TMC8, Transmembrane channel-like protein 8, Homo sapiens

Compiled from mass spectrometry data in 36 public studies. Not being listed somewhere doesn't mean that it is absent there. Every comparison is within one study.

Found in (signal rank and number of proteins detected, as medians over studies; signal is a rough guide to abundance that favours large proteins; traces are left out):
* blood: #980 of 3400 (1 study)
* blood neutrophils: #2200 of 3800 (7 studies, 1700 to 2700)
* neutrophils: #2700 of 4100 (2 studies, 2300 to 3000)
* NCI-H929 cells: #3900 of 8500 (1 study)
* MM.1S cells: #3600 of 7000 (3 studies, 3400 to 4600)
* CD4+ T cells: #4100 of 7700 (2 studies, 3400 to 4800)
* JJN-3 cells: #4500 of 8400 (1 study)
* T cells: #3500 of 5100 (1 study)
* peripheral blood mononuclear cells: #4100 of 5900 (1 study)
* OPM-2 cells: #4900 of 8100 (1 study)
* iPSC-derived macrophages: #6100 of 9100 (1 study)

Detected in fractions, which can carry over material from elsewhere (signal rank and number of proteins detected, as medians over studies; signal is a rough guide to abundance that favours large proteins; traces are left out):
* RPMI 8226 cells, cell surface: #180 of 2900 (2 studies, 140 to 210)
* myeloma cell lines, cell surface: #120 of 850 (1 study)
* natural killer cells, extracellular vesicles: #150 of 700 (1 study)
* SEM cells, cell surface: #300 of 2400 (1 study)
* plasma cells, cell surface: #370 of 3500 (1 study)
* regulatory T cells, extracellular vesicles: #200 of 840 (1 study)
* B-ALL cell lines, cell surface: #210 of 750 (1 study)
* PLB-985 cells, extracellular vesicles (Homo sapiens with Aspergillus fumigatus): #330 of 1500 (1 study)
* PLB-985 cells, extracellular vesicles: #350 of 1400 (1 study)
* ARH-77 cells, cell surface: #500 of 2500 (1 study)
* EBV B lymphoblastoid cells, cell surface: #520 of 2700 (1 study)
* TOM-1 cells, cell surface: #480 of 2300 (1 study)
* L363 cells, cell surface: #600 of 3000 (1 study)
* KOPN-8 cells, cell surface: #520 of 2100 (1 study)
* RS4;11 cells, cell surface: #580 of 2600 (1 study)
* BEL-1 cells, cell surface: #540 of 2300 (1 study)
* MM.1S cells, cell surface: #660 of 2900 (1 study)
* SUP-B15 cells, cell surface: #610 of 2300 (1 study)

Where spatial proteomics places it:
* plasma membrane (UniProt gives endoplasmic reticulum and Golgi): THP-1 cells

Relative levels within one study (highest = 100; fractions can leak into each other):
* SEM cells cell surface 100, TOM-1 cells cell surface 58, EBV B lymphoblastoid cells cell surface 45, BEL-1 cells cell surface 34, down to REH cells cell surface 11
* COG-LL-355h cells 100, TALL-104 cells 99, ALL-SIL cells 75, MOLT-14 cells 73, down to NALM-6 cells 15

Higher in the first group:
* large extracellular vesicles isolated from blood plasma of healthy adults | 7 days storage vs immediate processing, citrate tube | quantified only in Citrate 7 d (n=3)
* human OCI-Ly18 diffuse large B cell lymphoma cells | DOT1L inhibitor plus EZH2 inhibitor vs DMSO | quantified only in Combination (n=4)

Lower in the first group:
* early-stage non-small cell lung cancer tumours | large cell neuroendocrine carcinoma vs adenocarcinoma | 1.5-fold (n=10)

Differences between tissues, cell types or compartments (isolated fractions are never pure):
* Homo sapiens CD4+ T cells | membrane/organelle fraction vs cytosol, resting cells | 2.6-fold higher (n=3)
* extracellular vesicles from conditioned medium of human Jurkat cells | 30,000 g pellet vs 10,000 g pellet | 2.3-fold higher (n=3)
* extracellular vesicles from conditioned medium of human Jurkat cells | 100,000 g pellet vs 10,000 g pellet | 6.6-fold higher (n=3)

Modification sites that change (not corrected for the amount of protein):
* S522 phosphorylation (Q8IU68): human retinal pigment epithelial cells | USP7 inhibitor (4 h) vs untreated | 1.4-fold lower (n=2)
* S522 phosphorylation (Q8IU68): human retinal pigment epithelial cells | okadaic acid vs untreated | 1.5-fold lower (n=3)
* S658 phosphorylation (Q8IU68): human OVCAR5 ovarian cancer cells | cisplatin for 24 h vs untreated, V5-CT45 cells | 2.3-fold lower (n=4)
* S658 phosphorylation (Q8IU68): human skin-derived mast cells cultured from skin | SCF (30 min) vs untreated | 1.5-fold higher (n=3)
* S658 phosphorylation (Q8IU68): human skin-derived mast cells cultured from foreskin tissue | SCF (30 min) vs untreated | 1.5-fold higher (n=3)
* S714 phosphorylation (Q8IU68): human skin-derived mast cells cultured from skin | SCF (8 min) vs untreated | 3.1-fold higher (n=3)
* S714 phosphorylation (Q8IU68): human skin-derived mast cells cultured from foreskin tissue | SCF (8 min) vs untreated | 3.1-fold higher (n=3)
* S722 phosphorylation (Q8IU68): human skin-derived mast cells cultured from skin | SCF (8 min) vs untreated | 3.7-fold higher (n=3)
* S722 phosphorylation (Q8IU68): human skin-derived mast cells cultured from skin | SCF (30 min) vs untreated | 5.4-fold higher (n=3)
* S722 phosphorylation (Q8IU68): human skin-derived mast cells cultured from foreskin tissue | SCF (8 min) vs untreated | 5.1-fold higher (n=3)
* S722 phosphorylation (Q8IU68): human skin-derived mast cells cultured from foreskin tissue | SCF (30 min) vs untreated | 5.4-fold higher (n=3)